== CHERP (Calcium homeostasis endoplasmic reticulum protein) in Homo sapiens [Q8IWX8] (entries 1 to 267 of 803) ==

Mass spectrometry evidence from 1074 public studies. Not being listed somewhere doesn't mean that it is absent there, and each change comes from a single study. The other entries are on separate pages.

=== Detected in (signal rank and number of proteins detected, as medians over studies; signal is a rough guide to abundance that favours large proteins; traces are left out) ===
  D283 Med cells; rank 340 of 9600 (1 study)
  HEK293 Flp-In cells; rank 580 of 8400 (1 study)
  Flp-In 293 cells; rank 560 of 7700 (1 study)
  1BR3-hTERT cells; rank 550 of 7400 (1 study)
  T2 cells; rank 440 of 4700 (1 study)
  Hep3B2.1-7 cells; rank 540 of 6600 (1 study)
  cancer cell lines; rank 610 of 6900 (2 studies, 310 to 900)
  KM12L4a cells; rank 560 of 5600 (1 study)
  iPSC-derived neuronal cells; rank 700 of 7600 (1 study)
  Flp-In T-REx 293 cells; rank 730 of 8300 (1 study)
  293T cells (Homo sapiens with Severe acute respiratory syndrome coronavirus 2); rank 710 of 7600 (1 study)
  SGBS preadipocytes; rank 420 of 2600 (1 study)
  OV231 cells; rank 690 of 7200 (1 study)
  MEL202 R625G-DEG cells; rank 730 of 7900 (1 study)
  PEO1 cells; rank 650 of 6300 (1 study)
  NALM-6 cells; rank 750 of 8100 (1 study)
  MCF7 and T47D cells; rank 750 of 7400 (1 study)
  1321N1 cells; rank 960 of 11000 (1 study)
  COR-L24 cells; rank 860 of 8500 (1 study)
  SNU-C5 cells (Homo sapiens with Escherichia coli); rank 900 of 9100 (1 study)
  SNU-C5 cells; rank 860 of 8000 (1 study)
  MAST109 cells; rank 900 of 8700 (1 study)
  KYSE-270 cells; rank 890 of 8300 (1 study)
  IGROV1 cells; rank 710 of 5200 (1 study)
  LM2 cells; rank 850 of 7400 (1 study)
  iPSC-derived neural cells; rank 920 of 8300 (1 study)
  U1 cells (Homo sapiens with Human immunodeficiency virus 1); rank 810 of 6400 (1 study)
  Mast97 cells; rank 950 of 8700 (1 study)
  embryoid bodies; rank 870 of 7200 (1 study)
  LS180 cells; rank 1100 of 11000 (1 study)
  LNCaP AI cells; rank 850 of 6700 (1 study)
  K029A cells; rank 850 of 6600 (1 study)
  CHME3 cells; rank 640 of 3800 (1 study)
  MDA-MB-231-LM2 cells; rank 790 of 5600 (1 study)
  iPSC-derived cardioids; rank 720 of 4600 (1 study)
  OCI-Ly1 cells; rank 960 of 7900 (1 study)
  1411H cells; rank 490 of 2100 (1 study)
  peripheral blood leukocytes; rank 690 of 4100 (1 study)
  HAP1 cells; rank 940 of 7000 (12 studies, middle half 710 to 1200)
  293T cells; rank 820 of 5400 (2 studies, 710 to 940)
  KCNR cells; rank 1100 of 8700 (1 study)
  Ewing sarcoma xenograft tumors (Homo sapiens with Mus musculus); rank 860 of 5600 (1 study)
  HEK293T cells (Homo sapiens with Severe acute respiratory syndrome coronavirus 2); rank 830 of 5200 (1 study)
  hESC-derived organoids; rank 980 of 7200 (1 study)
  embryonic stem cells; rank 1000 of 7100 (6 studies, 780 to 1900)
  SET-2 cells; rank 920 of 5900 (1 study)
  SW1990 cells; rank 1000 of 7000 (1 study)
  HCT-15 cells; rank 920 of 5900 (2 studies, 350 to 1500)
  ALL-SIL cells; rank 690 of 3300 (1 study)
  mammary xenograft tumor (Homo sapiens with Mus musculus); rank 1100 of 8100 (1 study)
  HMC3 cells; rank 1100 of 8100 (2 studies)
  MKL-1 cells (Homo sapiens with Merkel cell polyomavirus); rank 760 of 3900 (1 study)
  EOL-1 cells; rank 930 of 5900 (1 study)
  UT-7 cells; rank 940 of 5900 (1 study)
  ES-2 cells; rank 850 of 4800 (1 study)
  HEL92.1.7 cells; rank 940 of 5800 (1 study)
  RH36 cells; rank 810 of 4300 (1 study)
  peripheral blood AML blasts; rank 940 of 5500 (1 study)
  RS4;11 cells; rank 970 of 5800 (1 study)
  Huh7 cells (Homo sapiens with MERS coronavirus); rank 1100 of 6900 (1 study)
  peripheral blood leukemia cells; rank 960 of 5600 (3 studies, 890 to 1100)
  T-ALL cells; rank 890 of 4800 (2 studies, 680 to 1100)
  WaGa cells (Homo sapiens with Merkel cell polyomavirus); rank 840 of 4200 (1 study)
  GSC456 glioblastoma stem cells; rank 1100 of 7000 (1 study)
  OV81.2 cells; rank 1100 of 7200 (1 study)
  OVSAHO cells; rank 910 of 5000 (1 study)
  Huh7 cells (Homo sapiens with SARS coronavirus); rank 1000 of 6500 (1 study)
  RC-K8 cells; rank 1100 of 7800 (1 study)
  HPB-ALL cells; rank 740 of 3200 (1 study)
  LOUCY cells; rank 790 of 3600 (1 study)
  osteosarcoma cells; rank 1100 of 7100 (1 study)
  NIH:OVCAR-3 cells; rank 920 of 4900 (1 study)
  TEX cells; rank 1100 of 6800 (1 study)
  Huh7 cells (Homo sapiens with Severe acute respiratory syndrome coronavirus 2); rank 1000 of 5900 (2 studies, 800 to 1200)
  Caco-2 cells; rank 960 of 5200 (5 studies, 940 to 2200)
  KG-1a cells; rank 1000 of 6000 (1 study)
  NLF cells; rank 800 of 3600 (1 study)
  neural progenitor cells; rank 1100 of 6500 (4 studies, 510 to 1500)
  KMS-34 cells; rank 920 of 4700 (1 study)
  ME-1 cells; rank 1000 of 5800 (1 study)
  A431 cells; rank 1200 of 8000 (2 studies, 330 to 2100)
  Caco-2 cells (Homo sapiens with Severe acute respiratory syndrome coronavirus 2); rank 970 of 5100 (4 studies, 840 to 1400)
  SCaBER cells; rank 1000 of 5400 (1 study)
  SNU-423 cells; rank 1100 of 6600 (1 study)
  N/TERT-1 keratinocytes; rank 1100 of 6900 (1 study)
  BeWo b30 cells; rank 880 of 4000 (1 study)
  prostate cancer cells; rank 1200 of 7100 (3 studies, 270 to 1600)
  SIG-M5 cells; rank 1100 of 5800 (1 study)
  naive pluripotent stem cells; rank 920 of 4300 (1 study)
  lymphoma cell lines; rank 1300 of 9100 (1 study)
  gastric cancer cell lines; rank 1200 of 7500 (1 study)
  SK-N-BE(2) cells (Homo sapiens with Human alphaherpesvirus 3); rank 1000 of 5600 (1 study)
  KBM-7 cells; rank 1200 of 7500 (1 study)
  PEER cells; rank 820 of 3400 (1 study)
  KM12 cells; rank 1000 of 5500 (2 studies, 940 to 1100)
  CaOV3 cells; rank 1000 of 5000 (1 study)
  acute myeloid leukemia cells; rank 920 of 4300 (1 study)
  TT cells; rank 1300 of 8100 (1 study)
  cultured breast cell line; rank 1200 of 6900 (1 study)
  CCRF-CEM cells; rank 850 of 3600 (1 study)
  SaOS-2 cells; rank 1000 of 5400 (2 studies, 560 to 1500)
  MM6 cells; rank 1100 of 5900 (1 study)
  stem cell-derived cerebral organoids; rank 1100 of 5600 (1 study)
  KG-1 cells; rank 1100 of 6000 (1 study)
  U937 cells; rank 1000 of 5400 (6 studies, 750 to 1800)
  ML-2 cells; rank 1100 of 5800 (1 study)
  AML cells; rank 1100 of 5800 (4 studies, 860 to 1600)
  HLE-B3 cells; rank 980 of 4600 (1 study)
  giant cell tumor of bone cells; rank 1200 of 7000 (1 study)
  SD-1 cells; rank 1100 of 5700 (1 study)
  A549-ACE2 cells (Homo sapiens with Severe acute respiratory syndrome coronavirus 2); rank 1100 of 5700 (3 studies, 1100 to 1600)
  induced pluripotent stem cells; rank 1200 of 7200 (19 studies, middle half 1000 to 1600)
  SK-N-BE(2) cells; rank 1200 of 6600 (2 studies, 1000 to 1400)
  CD4+CCR6+ T cells; rank 1000 of 5000 (1 study)
  Kasumi-1 cells; rank 990 of 4500 (3 studies, 680 to 1400)
  NBL-S cells; rank 930 of 3900 (1 study)
  NT2-D1 cells; rank 1000 of 4800 (1 study)
  OCI-AML5 cells; rank 1100 of 5900 (1 study)
  P12-ICHIKAWA cells; rank 860 of 3300 (1 study)
  KARPAS-45 cells; rank 870 of 3400 (1 study)
  MOLT-4 cells; rank 1100 of 5600 (2 studies, 920 to 1400)
  HSB-2 cells; rank 880 of 3300 (1 study)
  PL-21 cells; rank 1200 of 5700 (1 study)
  SU.86.86 cells; rank 1400 of 7900 (1 study)
  OVCAR-3 cells; rank 1400 of 8700 (2 studies, 840 to 2000)
  pericytes (Homo sapiens with Severe acute respiratory syndrome coronavirus 2); rank 1200 of 6500 (1 study)
  PLB-985 cells; rank 1200 of 5900 (1 study)
  Jurkat cells; rank 1200 of 6200 (17 studies, middle half 940 to 1400)
  VCaP cells; rank 1200 of 6300 (2 studies, 1100 to 1400)
  SKM-1 cells; rank 1200 of 6000 (1 study)
  A549-ACE2 cells; rank 1200 of 5700 (3 studies, 1000 to 1700)
  Burkitt lymphoma tumor; rank 1100 of 4900 (1 study)
  SKOV3-IP1 cells; rank 1200 of 6300 (1 study)
  ovarian clear cell carcinoma cells; rank 1200 of 6100 (1 study)
  TIG-3 cells; rank 1300 of 6700 (1 study)
  A431/CCKBR cells; rank 930 of 3500 (1 study)
  iPSC-derived cardiac cells; rank 1300 of 6800 (1 study)
  MDA-MB-468 cells; rank 1200 of 5600 (5 studies, 760 to 1300)
  ACH-3P cells; rank 800 of 2600 (1 study)
  LP-1 cells; rank 1400 of 8100 (1 study)
  pericytes (Homo sapiens with Human immunodeficiency virus 1 with Severe acute respiratory syndrome coronavirus 2); rank 1300 of 6500 (1 study)
  OMM2.3 cells; rank 910 of 3300 (1 study)
  CHP-212 cells; rank 700 of 1900 (1 study)
  SK-MEL-28 cells; rank 1300 of 7000 (2 studies, 1200 to 1500)
  testis; rank 1200 of 5700 (1 study)
  SF188 cells; rank 840 of 2800 (1 study)
  HEL cells; rank 1200 of 5500 (1 study)
  patient-derived glioblastoma cells; rank 1000 of 4100 (1 study)
  HFFF-TERT fibroblasts (Homo sapiens with Human betaherpesvirus 5); rank 1400 of 7000 (2 studies, 1300 to 1400)
  HCT116 cells; rank 1200 of 5300 (33 studies, middle half 890 to 1400)
  JJN-3 cells; rank 1500 of 8400 (1 study)
  HEK293T cells; rank 1200 of 5400 (43 studies, middle half 840 to 1400)
  HEK293 cells; rank 1200 of 5700 (50 studies, middle half 1100 to 1600)
  SH-SY5Y cells; rank 1400 of 7500 (13 studies, middle half 1200 to 1700)
  SW1463 cells; rank 1500 of 8600 (1 study)
  AML blasts; rank 1200 of 5000 (1 study)
  medulloblastoma; rank 1500 of 7700 (2 studies, 1300 to 1600)
  SUM159PT cells; rank 1200 of 5600 (5 studies, 680 to 2000)
  CD34+ bone marrow cells; rank 1100 of 4100 (1 study)
  MOLT-16 cells; rank 970 of 3400 (1 study)
  HPAC cells; rank 1300 of 6100 (1 study)
  NB4 cells; rank 1200 of 4900 (2 studies, 1100 to 1200)
  SW48 cells; rank 980 of 3400 (1 study)
  SW620 cells; rank 1400 of 6500 (5 studies, 1000 to 2600)
  imBMEP-A cells; rank 1000 of 3500 (1 study)
  RD cells; rank 1500 of 7700 (2 studies, 1200 to 1800)
  PeTa cells; rank 1000 of 3700 (1 study)
  OCI-AML2 cells; rank 1200 of 5200 (2 studies, 1200 to 1300)
  C1R cells; rank 810 of 2200 (1 study)
  aortic smooth muscle cells; rank 1200 of 5300 (1 study)
  OPM-2 cells; rank 1500 of 8100 (1 study)
  H9 embryonic stem cells; rank 1200 of 4600 (1 study)
  peripheral blood mononuclear cells; rank 1300 of 6100 (4 studies, 1200 to 2500)
  SeAx cells; rank 1000 of 3500 (1 study)
  EBC-1 cells; rank 1200 of 5000 (2 studies, 450 to 2000)
  LUHMES cells; rank 1200 of 4700 (2 studies, 930 to 1400)
  Mono-Mac-6 cells; rank 1300 of 6000 (1 study)
  EA.hy926 cells; rank 1500 of 7900 (2 studies, 1400 to 1700)
  renal proximal tubular epithelial cells; rank 1500 of 7500 (1 study)
  Huh7 cells; rank 1400 of 7000 (12 studies, middle half 1200 to 1800)
  KURAMOCHI cells; rank 1200 of 5100 (1 study)
  diffuse intrinsic pontine glioma cells; rank 890 of 2600 (1 study)
  A549-hACE2 cells (Homo sapiens with Severe acute respiratory syndrome coronavirus 2); rank 1400 of 6700 (1 study)
  A375R cells; rank 1300 of 5600 (1 study)
  A549-hACE2 cells; rank 1500 of 6700 (1 study)
  QBI-293 cells; rank 1500 of 7000 (1 study)
  HSMM-C3 cells; rank 1100 of 4100 (1 study)
  fibroblasts (Homo sapiens with Murine respirovirus); rank 1500 of 7300 (1 study)
  HT-1080 cells; rank 1300 of 5000 (5 studies, 770 to 2900)
  neural stem cell spheroids; rank 920 of 2600 (1 study)
  HL-60 cells; rank 1300 of 5400 (5 studies, 740 to 1600)
  MIA PaCa-2 cells; rank 1300 of 5600 (10 studies, middle half 1100 to 1500)
  K562 cells; rank 1400 of 5900 (23 studies, middle half 1000 to 1500)
  HFFF2 cells (Homo sapiens with Human betaherpesvirus 5); rank 1500 of 6800 (1 study)
  SK-MEL-239 cells; rank 1200 of 4700 (1 study)
  MOLM-13 cells; rank 1300 of 4800 (4 studies, 960 to 1800)
  stem cell-derived islets; rank 1200 of 4700 (1 study)
  VM-Cub-1 cells; rank 890 of 2400 (1 study)
  fibroblasts (Homo sapiens with Human betaherpesvirus 5); rank 1500 of 6900 (1 study)
  tumor pericytes; rank 1400 of 5600 (1 study)
  cervical squamous cell carcinoma cells; rank 1500 of 6300 (1 study)
  A375 cells; rank 1400 of 6000 (13 studies, middle half 1200 to 1700)
  iPSC-derived midbrain progenitor cells; rank 1500 of 6700 (1 study)
  SNU-387 cells; rank 1500 of 6300 (2 studies, 760 to 2100)
  SEM cells; rank 1700 of 8100 (1 study)
  urothelial cells; rank 1600 of 7500 (1 study)
  naive T cells; rank 1400 of 5400 (1 study)
  cultured cancer cells; rank 1700 of 8300 (1 study)
  H1299 cells; rank 1400 of 5900 (2 studies, 600 to 2200)
  trophectoderm-like cells; rank 1700 of 8600 (1 study)
  renal proximal tubular epithelial cells (Homo sapiens with BK polyomavirus); rank 1600 of 7500 (1 study)
  urothelial tumoroids; rank 1100 of 3800 (1 study)
  medulloblastoma tumor; rank 1700 of 8300 (1 study)
  HUVEC-CS cells; rank 1400 of 5900 (1 study)
  T-REx-293 cells; rank 1600 of 7100 (2 studies, 820 to 2300)
  A2780 cells; rank 1500 of 6100 (4 studies, 710 to 1700)
  SW480 cells; rank 1500 of 6700 (8 studies, middle half 1300 to 1700)
  thymus; rank 1000 of 3100 (1 study)
  SQ20B cells; rank 1100 of 3200 (1 study)
  colorectal cancer organoids; rank 1500 of 6300 (2 studies, 1200 to 1800)
  OECM-1 cells; rank 1500 of 6700 (1 study)
  NCI-H660 cells; rank 1800 of 9500 (1 study)
  MFM223 and MDA-MB-231 cells; rank 1600 of 6900 (1 study)
  HaCaT cells (Homo sapiens with Human alphaherpesvirus 1); rank 1400 of 5800 (1 study)
  JHOC-5 cells; rank 1600 of 6900 (2 studies, 1100 to 2000)
  B cells; rank 1300 of 4900 (2 studies, 660 to 2000)
  neurons; rank 1400 of 5800 (1 study)
  RPMI-8226 cells; rank 1500 of 6200 (2 studies, 880 to 2100)
  Ramos cells; rank 1300 of 4500 (5 studies, 1000 to 2100)
  memory T cells; rank 1400 of 5500 (1 study)
  hematopoietic stem cells; rank 1100 of 3500 (1 study)
  JeKo-1 cells; rank 1400 of 5500 (1 study)
  22Rv1 cells; rank 1400 of 5100 (8 studies, middle half 1100 to 1500)
  HaCaT cells; rank 1500 of 5800 (5 studies, 1100 to 2100)
  A673 cells; rank 1500 of 5900 (2 studies, 1400 to 1600)
  DU145 cells; rank 1500 of 6200 (2 studies, 1100 to 1900)
  colon organoids; rank 1400 of 5400 (2 studies, 1400 to 1500)
  MD55A3 cells; rank 1700 of 7700 (1 study)
  urothelial cells (Homo sapiens with BK polyomavirus); rank 1700 of 7500 (1 study)
  LS1034 cells; rank 1700 of 7900 (1 study)
  BJ-5ta cells; rank 1600 of 6400 (1 study)
  A549 cells (Homo sapiens with Human adenovirus C serotype 5); rank 1500 of 5600 (1 study)
  CD34+ hematopoietic stem/progenitor cells; rank 1600 of 7000 (1 study)
  DKFZ-BT40 cells; rank 1500 of 5600 (1 study)
  AMO-1 cells; rank 1200 of 3900 (2 studies)
  MV4-11 cells; rank 1600 of 6300 (6 studies, 1000 to 2000)
  RKO cells; rank 1400 of 5200 (9 studies, middle half 1300 to 1700)
  KM12C cells; rank 1600 of 6800 (1 study)
  NB1 cells; rank 1800 of 8300 (2 studies, 1600 to 2000)
  NCI-H1568 cells; rank 1700 of 7200 (1 study)
  cerebral organoids; rank 1500 of 5700 (8 studies, middle half 1100 to 2400)
  iPSC-derived myoblasts; rank 1500 of 5700 (1 study)
  A549 cells (Homo sapiens with Influenza A virus); rank 1700 of 7100 (4 studies, 1600 to 2100)
  BT-474 cells; rank 1500 of 5800 (4 studies, 960 to 1700)
  Huh1 cells; rank 1500 of 5900 (2 studies, 1200 to 1800)
  hTERT RPE-1 cells; rank 1700 of 7100 (3 studies, 1600 to 1900)
  Merkel cell carcinoma xenograft tumor (Homo sapiens with Mus musculus); rank 2100 of 11000 (1 study)
  KM12SM cells; rank 1600 of 6700 (1 study)
  MEG-01 cells; rank 1700 of 7300 (2 studies)
  MM.1S cells; rank 1500 of 5600 (8 studies, middle half 1300 to 2100)
  frontal lobe; rank 1100 of 3000 (1 study)
  double-positive cells; rank 1500 of 5800 (1 study)
  A549 cells (Homo sapiens with Influenza B virus); rank 1500 of 5300 (1 study)
  iPSC-derived podocytes; rank 1200 of 3400 (1 study)
  NCI-H929 cells; rank 1900 of 8500 (1 study)
  NCI-H292 cells; rank 1600 of 6000 (1 study)
  OCI-AML3 cells; rank 1300 of 4300 (3 studies, 980 to 1300)